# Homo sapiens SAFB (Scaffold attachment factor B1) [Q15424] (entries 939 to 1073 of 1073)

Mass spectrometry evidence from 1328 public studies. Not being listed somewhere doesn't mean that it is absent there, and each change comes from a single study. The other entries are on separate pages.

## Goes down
  day 18 vs day 0 of neuronal induction, 2D culture — human ReNcell neural stem cells differentiated into neurons — 1.6-fold (n=2)
  day 8 vs day 0 of neuronal induction, 3D culture — human ReNcell neural stem cells differentiated into neurons — 1.7-fold (n=2)
  day 18 vs day 0 of neuronal induction, 3D culture — human ReNcell neural stem cells differentiated into neurons — 2.8-fold (n=2)
  palbociclib alone (enlarged) vs palbociclib plus Torin1 for 6 days — human RPE1 cells arrested in G1 with palbociclib — 1.3-fold (n=3)
  2 days after wounding vs 1 day after wounding — full-thickness skin biopsies from leg wounds of healthy older adults — 1.4-fold (n=14)
  severe obesity vs non-obese controls — visceral abdominal adipose tissue of adults — 1.6-fold (n=16)
  aging vs control — human WI-38 fibroblast cells — 2-fold

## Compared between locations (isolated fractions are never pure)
  embryonal carcinoma cells vs foreskin fibroblasts — Homo sapiens — 7.4-fold higher (n=3)
  primary adipocytes vs stromal vascular fraction — Homo sapiens — 3.1-fold lower (n=7)
  cancer-associated fibroblasts vs cancer cell lines — Homo sapiens — 1.8-fold lower (n=3)
  nucleus vs cytosol, resting cells — Homo sapiens CD4+ T cells — 9.6-fold higher (n=3)
  nucleus vs cytoplasm in mock-infected cells — Homo sapiens cultured cells — 130-fold higher (n=4)
  embryonic stem cells vs foreskin fibroblasts — Homo sapiens — 6.9-fold higher (n=3)
  fibroblasts vs iPSCs — Homo sapiens — 1.4-fold lower (n=3)
  foreskin fibroblasts vs H9 embryonic stem cells — Homo sapiens — 1.7-fold lower (n=3)
  foreskin fibroblasts vs HS980 embryonic stem cells — Homo sapiens — 1.6-fold lower (n=3)
  nuclear vs cytoplasmic fraction, mock-infected — Homo sapiens foreskin fibroblasts — 100-fold higher (n=3)
  HCT116 vs HCT15 cells, both with BSA vehicle — Homo sapiens — 1.5-fold higher (n=6)
  nuclear fraction vs cytoplasmic fraction — Homo sapiens HEK293F cells — 57-fold higher (n=4)
  HUVECs vs iPSCs — Homo sapiens — 5.1-fold lower (n=3)
  neurites vs somata, wild-type ZNF804A — Homo sapiens iPSC-derived cortical neurons — 2.6-fold lower (n=5)
  KURAMOCHI vs CAOV3 cells — Homo sapiens — 1.5-fold higher (n=6)
  CD44-negative GLAST-negative oligodendrocyte-like cells vs CD44-positive GLAST-positive astrocyte-like cells — sorted cells of the IDH1-mutant astrocytoma-derived line LGG275 after growth factor withdrawal — 1.5-fold higher (n=3)
  MCF-7 vs HEK293 cells — Homo sapiens — 1.9-fold lower (n=3)
  nucleus vs whole cell input — human neural stem cells — 7.7-fold higher (n=4)
  nucleus vs cytosol — human neural stem cells — 7.7-fold higher (n=4)
  hSYN1::dTomato+ neurons vs SOX2::EGFP+ progenitors at day 40 — Homo sapiens — 1.4-fold higher (n=3)
  stroma vs tumor epithelium — Homo sapiens — 2.1-fold lower (n=15)
  SCC-25 cells vs HSC-6 cells — Homo sapiens — 2-fold lower (n=3)
  small extracellular vesicles vs cell lysate — human SW480 colorectal cancer cells — quantified only in SW480 lysate (n=3)
  small membrane-bound remnants vs cell lysate — human SW480 colorectal cancer cells — quantified only in SW480 lysate (n=3)
  small membrane-bound remnants vs cell lysate — human SW620 colorectal cancer cells — quantified only in SW620 lysate (n=3)
  whole adipose tissue vs stromal vascular fraction — Homo sapiens — 1.6-fold lower (n=7)

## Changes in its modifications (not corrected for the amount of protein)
  K294 acetylation (Q15424): HDAC3 knockout with catalytically inactive HDAC3 vs wild type — human HAP1 cells — 1.7-fold higher (n=3)
  K356 acetylation (Q15424): HDAC3 knockout with catalytically inactive HDAC3 vs wild type — human HAP1 cells — 1.3-fold higher (n=3)
  K423 acetylation (Q15424): HDAC3 knockout with catalytically inactive HDAC3 vs wild type — human HAP1 cells — 1.3-fold higher (n=3)
  K503 acetylation (Q15424): MS-275 (3 µM, 24 h) vs untreated — human HAP1 cells — 1.3-fold lower (n=3)
  K518 acetylation (Q15424): HDAC3 knockout with catalytically inactive HDAC3 vs wild type — human HAP1 cells — 1.4-fold higher (n=3)
  K607 acetylation (Q15424): HDAC3 knockout with catalytically inactive HDAC3 vs wild type — human HAP1 cells — 1.5-fold higher (n=3)
  K83 acetylation (Q15424): HDAC3 knockout with catalytically inactive HDAC3 vs wild type — human HAP1 cells — 1.9-fold higher (n=3)
  S11 phosphorylation (Q15424): 10% serum (10 min) vs untreated — human HaCaT cells — 260-fold higher (n=4)
  S196 phosphorylation (Q15424): vvDD-IL2 vaccinia virus infection vs mock — human PANC-1 pancreatic carcinoma cells — 1.6-fold higher (n=4)
  S209 phosphorylation (Q15424): MRTX1257 (24 h) vs DMSO — human MIA PaCa-2 pancreatic cancer cells — 1.5-fold higher (n=4)
  S209 phosphorylation (Q15424): vvDD-IL2 vaccinia virus infection vs mock — human PANC-1 pancreatic carcinoma cells — 1.4-fold higher (n=4)
  S227 phosphorylation (Q15424): 10% serum (10 min) vs untreated — human cardiac myocytes (HCM) in culture — 30-fold lower (n=4)
  S227 phosphorylation (Q15424): vvDD-IL2 vaccinia virus infection vs mock — human PANC-1 pancreatic carcinoma cells — 1.4-fold higher (n=4)
  S23 phosphorylation (Q15424): Salmonella infection (30 min) vs uninfected — human HCT116 cells — 1.8-fold higher (n=3)
  S234 phosphorylation (Q15424): vvDD-IL2 vaccinia virus infection vs mock — human PANC-1 pancreatic carcinoma cells — 1.4-fold higher (n=4)
  S234 phosphorylation (Q15424): 4 days vs 0 min of differentiation — human pluripotent stem cells differentiating into cerebral organoids — 1.3-fold higher (n=4)
  S234 phosphorylation (Q15424): 8 days vs 0 min of differentiation — human pluripotent stem cells differentiating into cerebral organoids — 1.4-fold higher (n=4)
  S235 phosphorylation (Q15424): 10% serum (10 min) vs untreated — human DLD-1 cells — 8.9-fold higher (n=4)
  S24 phosphorylation (Q15424): Salmonella infection (30 min) vs uninfected — human HCT116 cells — 1.9-fold higher (n=3)
  S24 phosphorylation (Q15424): activation for 6 h vs unstimulated — human Jurkat T cells — 2.5-fold lower (n=3)
  S24 phosphorylation (Q15424): cisplatin for 24 h vs untreated, V5-CT45 cells — human OVCAR5 ovarian cancer cells — 2.3-fold lower (n=4)
  S24 phosphorylation (Q15424): 10 µM L41 (72 h) vs untreated — human U251 glioblastoma cells — 1.8-fold higher (n=4)
  S288 phosphorylation (Q15424): vvDD-IL2 vaccinia virus infection vs mock — human PANC-1 pancreatic carcinoma cells — 1.7-fold higher (n=4)
  S375 phosphorylation (Q15424): vvDD-IL2 vaccinia virus infection vs mock — human PANC-1 pancreatic carcinoma cells — 1.5-fold higher (n=4)
  S375 phosphorylation (Q15424): differentiated adipocytes (solvent) vs preadipocytes — differentiated human SGBS adipocytes at day 12 vs human SGBS preadipocytes — 5.6-fold lower (n=4)
  S383 phosphorylation (Q15424): SARS-CoV-2 infection (24 h) vs mock — human A549-ACE2 cells — 1.8-fold higher (n=3)
  S383 phosphorylation (Q15424): vvDD-IL2 vaccinia virus infection vs mock — human PANC-1 pancreatic carcinoma cells — 1.3-fold higher (n=4)
  S383 phosphorylation (Q15424): differentiated adipocytes (solvent) vs preadipocytes — differentiated human SGBS adipocytes at day 12 vs human SGBS preadipocytes — 4.5-fold lower (n=4)
  S383 phosphorylation (Q15424): MRTX1257 (24 h) vs DMSO — human SW837 colorectal cancer cells — 1.4-fold higher (n=4)
  S383 phosphorylation (Q15424): 10 µM L41 (72 h) vs untreated — human U251 glioblastoma cells — 2.9-fold higher (n=4)
  S383 and/or S384 phosphorylation (Q15424): USP7 inhibitor (4 h) vs untreated — human retinal pigment epithelial cells — 1.4-fold higher (n=2)
  S383 and/or S384 phosphorylation (Q15424): okadaic acid vs untreated — human retinal pigment epithelial cells — 1.4-fold lower (n=3)
  S384 phosphorylation (Q15424): SARS-CoV-2 infection (24 h) vs mock — human A549-ACE2 cells — 1.8-fold higher (n=3)
  S384 phosphorylation (Q15424): mavacamten vs DMSO control — human cardiac organoids derived from pluripotent stem cells in culture — 4-fold higher (n=4)
  S384 phosphorylation (Q15424): nifedipine vs DMSO control — human cardiac organoids derived from pluripotent stem cells in culture — 3.9-fold higher (n=4)
  S384 phosphorylation (Q15424): vvDD-IL2 vaccinia virus infection vs mock — human PANC-1 pancreatic carcinoma cells — 1.3-fold higher (n=4)
  S384 phosphorylation (Q15424): differentiated adipocytes (solvent) vs preadipocytes — differentiated human SGBS adipocytes at day 12 vs human SGBS preadipocytes — 5.6-fold lower (n=4)
  S443 phosphorylation (Q15424): 30 min anti-IgM stimulation vs unstimulated, both with DMSO solvent — human BL-2 Burkitt lymphoma cells — 1.7-fold lower (n=2)
  S443 phosphorylation (Q15424): 1 day vs 0 min of differentiation — human pluripotent stem cells differentiating into cerebral organoids — 1.5-fold higher (n=4)
  S443 phosphorylation (Q15424): 4 days vs 0 min of differentiation — human pluripotent stem cells differentiating into cerebral organoids — 1.5-fold higher (n=4)
  S504 phosphorylation (Q15424): vvDD-IL2 vaccinia virus infection vs mock — human PANC-1 pancreatic carcinoma cells — 1.5-fold higher (n=4)
  S507 phosphorylation (Q15424): vvDD-IL2 vaccinia virus infection vs mock — human PANC-1 pancreatic carcinoma cells — 1.5-fold higher (n=4)
  S555 and/or S557 phosphorylation (Q15424): USP7 inhibitor (2 h) vs untreated — human retinal pigment epithelial cells — 1.4-fold lower (n=3)
  S555 and/or S557 phosphorylation (Q15424): USP7 inhibitor (4 h) vs untreated — human retinal pigment epithelial cells — 2.9-fold lower (n=2)
  S557 phosphorylation (Q15424): vvDD-IL2 vaccinia virus infection vs mock — human PANC-1 pancreatic carcinoma cells — 1.4-fold higher (n=4)
  S582 phosphorylation (Q15424): USP7 inhibitor (2 h) vs untreated — human retinal pigment epithelial cells — 1.3-fold lower (n=3)
  S582 phosphorylation (Q15424): USP7 inhibitor (4 h) vs untreated — human retinal pigment epithelial cells — 2.3-fold lower (n=2)
  S582 phosphorylation (Q15424): okadaic acid vs untreated — human retinal pigment epithelial cells — 1.6-fold lower (n=3)
  S589 phosphorylation (Q15424): USP7 inhibitor (2 h) vs untreated — human retinal pigment epithelial cells — 1.5-fold lower (n=3)
  S589 phosphorylation (Q15424): USP7 inhibitor (4 h) vs untreated — human retinal pigment epithelial cells — 1.3-fold lower (n=2)
  S589 phosphorylation (Q15424): okadaic acid vs untreated — human retinal pigment epithelial cells — 2.3-fold lower (n=3)
  S594 phosphorylation (Q15424): vvDD-IL2 vaccinia virus infection vs mock — human PANC-1 pancreatic carcinoma cells — 1.8-fold higher (n=4)
  S596 phosphorylation (Q15424): vvDD-IL2 vaccinia virus infection vs mock — human PANC-1 pancreatic carcinoma cells — 1.9-fold higher (n=4)
  S601 phosphorylation (Q15424): CT45 siRNA vs control siRNA, untreated — human 59M ovarian cancer cells — 1.9-fold higher (n=4)
  S601 phosphorylation (Q15424): Salmonella infection (30 min) vs uninfected — human HCT116 cells — 1.6-fold lower (n=3)
  S601 phosphorylation (Q15424): Salmonella infection (2 h) vs uninfected — human HCT116 cells — 1.6-fold higher (n=3)
  S601 phosphorylation (Q15424): Salmonella infection for 2 h vs 30 min — human HCT116 cells — 2.7-fold higher (n=3)
  S601 phosphorylation (Q15424): monkeypox virus infection (12 h) vs mock — human foreskin fibroblast HFF-1 cells — 2.4-fold higher (n=5)
  S601 phosphorylation (Q15424): monkeypox virus infection (24 h) vs mock — human foreskin fibroblast HFF-1 cells — 2.8-fold higher (n=5)
  S601 phosphorylation (Q15424): vvDD-IL2 vaccinia virus infection vs mock — human PANC-1 pancreatic carcinoma cells — 1.3-fold higher (n=4)
  S601 phosphorylation (Q15424): 8 days vs 0 min of differentiation — human pluripotent stem cells differentiating into cerebral organoids — 1.3-fold higher (n=4)
  S601 phosphorylation (Q15424): LB-100 (4 µM, 12 h) vs untreated — human SW-480 colorectal adenocarcinoma cells — 1.8-fold lower (n=4)
  S601 phosphorylation (Q15424): MRTX1257 (72 h) vs DMSO — human SW837 colorectal cancer cells — 1.9-fold lower (n=4)
  S601 phosphorylation (Q15424): lipid-tethered Siglec-9 glycopolypeptide vs vehicle, both with LPS for 5 min — CMAS knockout THP-1 macrophages stimulated with LPS — 1.4-fold lower (n=3)
  S604 phosphorylation (Q15424): CT45 siRNA vs control siRNA, carboplatin — human 59M ovarian cancer cells — 2.3-fold lower (n=4)
  S604 phosphorylation (Q15424): SARS-CoV-2 infection (24 h) vs mock — human A549-ACE2 cells — 3.1-fold higher (n=3)
  S604 phosphorylation (Q15424): osimertinib-resistant AZR3 vs sensitive parental, both treated with 50 nM osimertinib for 1 h — human H1975 lung adenocarcinoma cells — 1.8-fold higher (n=3)
  S604 phosphorylation (Q15424): osimertinib-resistant AZR4 vs sensitive parental, both treated with 50 nM osimertinib for 1 h — human H1975 lung adenocarcinoma cells — 1.9-fold higher (n=3)
  S604 phosphorylation (Q15424): 10% serum (10 min) vs untreated — human HaCaT cells — 1.8-fold higher (n=4)
  S604 phosphorylation (Q15424): advanced heart failure vs non-failing control — left ventricle myocardium of adult humans — 2.2-fold lower (n=8)
  S604 phosphorylation (Q15424): monkeypox virus infection (12 h) vs mock — human foreskin fibroblast HFF-1 cells — 2-fold higher (n=5)
  S604 phosphorylation (Q15424): monkeypox virus infection (24 h) vs mock — human foreskin fibroblast HFF-1 cells — 2.7-fold higher (n=5)
  S604 phosphorylation (Q15424): calcium ionophore-derived EVs (30 min) vs PBS — human HMEC-1 microvascular endothelial cells — 1.9-fold higher (n=3)
  S604 phosphorylation (Q15424): activation for 6 h vs unstimulated — human Jurkat T cells — 1.6-fold lower (n=3)
  S604 phosphorylation (Q15424): FGF4 (1 h) vs untreated — human MCF-7 breast cancer cells — 3-fold higher (n=3)
  S604 phosphorylation (Q15424): 500 nM HSND80 (24 h) vs DMSO — human MDA-MB-231 breast cancer cells — 1.9-fold higher (n=4)
  S604 phosphorylation (Q15424): vvDD-IL2 vaccinia virus infection vs mock — human PANC-1 pancreatic carcinoma cells — 2.1-fold higher (n=4)
  S604 phosphorylation (Q15424): USP7 inhibitor (2 h) vs untreated — human retinal pigment epithelial cells — 2-fold lower (n=3)
  S604 phosphorylation (Q15424): USP7 inhibitor (4 h) vs untreated — human retinal pigment epithelial cells — 3.9-fold lower (n=2)
  S604 phosphorylation (Q15424): LY2874455 (100 nM) vs FGF1 (100 ng/ml) — human RMS559 rhabdomyosarcoma cells (FGFR4 V550L) — 3.3-fold lower (n=3)
  S604 phosphorylation (Q15424): 2 µM rosiglitazone vs solvent control — differentiated human SGBS adipocytes at day 12 — 2-fold higher (n=4)
  S604 phosphorylation (Q15424): differentiated adipocytes (solvent) vs preadipocytes — differentiated human SGBS adipocytes at day 12 vs human SGBS preadipocytes — 12-fold lower (n=4)
  S604 phosphorylation (Q15424): 4 days vs 0 min of differentiation — human pluripotent stem cells differentiating into cerebral organoids — 1.6-fold higher (n=4)
  S604 phosphorylation (Q15424): 8 days vs 0 min of differentiation — human pluripotent stem cells differentiating into cerebral organoids — 1.9-fold higher (n=4)
  S604 phosphorylation (Q15424): LB-100 (4 µM, 12 h) vs untreated — human SW-480 colorectal adenocarcinoma cells — 1.7-fold lower (n=4)
  S604 phosphorylation (Q15424): MRTX1257 (72 h) vs DMSO — human SW837 colorectal cancer cells — 1.7-fold lower (n=4)
  S604 phosphorylation (Q15424): hypertonic shock for 5 min vs untreated control — human WTC11 induced pluripotent stem cells in pluripotency medium — 5.1-fold lower (n=4)
  S614 phosphorylation (Q15424): vvDD-IL2 vaccinia virus infection vs mock — human PANC-1 pancreatic carcinoma cells — 2.4-fold higher (n=4)
  S617 phosphorylation (Q15424): vvDD-IL2 vaccinia virus infection vs mock — human PANC-1 pancreatic carcinoma cells — 1.9-fold higher (n=4)
  S617 phosphorylation (Q15424): 4 days vs 0 min of differentiation — human pluripotent stem cells differentiating into cerebral organoids — 1.8-fold higher (n=4)
  S617 phosphorylation (Q15424): 8 days vs 0 min of differentiation — human pluripotent stem cells differentiating into cerebral organoids — 1.9-fold higher (n=4)
  S619 phosphorylation (Q15424): 4 days vs 0 min of differentiation — human pluripotent stem cells differentiating into cerebral organoids — 2.1-fold higher (n=4)
  S619 phosphorylation (Q15424): 8 days vs 0 min of differentiation — human pluripotent stem cells differentiating into cerebral organoids — 2-fold higher (n=4)
  S627 phosphorylation (Q15424): 8 days vs 0 min of differentiation — human pluripotent stem cells differentiating into cerebral organoids — 1.9-fold higher (n=4)
  S761 phosphorylation (Q15424): 8 days vs 0 min of differentiation — human pluripotent stem cells differentiating into cerebral organoids — 1.5-fold higher (n=4)
  S768 phosphorylation (Q15424): vvDD-IL2 vaccinia virus infection vs mock — human PANC-1 pancreatic carcinoma cells — 1.4-fold higher (n=4)
  S794 phosphorylation (Q15424): vvDD-IL2 vaccinia virus infection vs mock — human PANC-1 pancreatic carcinoma cells — 1.9-fold higher (n=4)
  S794 phosphorylation (Q15424): 8 days vs 0 min of differentiation — human pluripotent stem cells differentiating into cerebral organoids — 1.6-fold higher (n=4)
  S803 phosphorylation (Q15424): vvDD-IL2 vaccinia virus infection vs mock — human PANC-1 pancreatic carcinoma cells — 1.4-fold higher (n=4)
  S808 phosphorylation (Q15424): vvDD-IL2 vaccinia virus infection vs mock — human PANC-1 pancreatic carcinoma cells — 1.5-fold higher (n=4)
  T224 phosphorylation (Q15424): 10% serum (10 min) vs untreated — human HaCaT cells — 15-fold higher (n=4)
  T560 phosphorylation (Q15424): vvDD-IL2 vaccinia virus infection vs mock — human PANC-1 pancreatic carcinoma cells — 1.4-fold higher (n=4)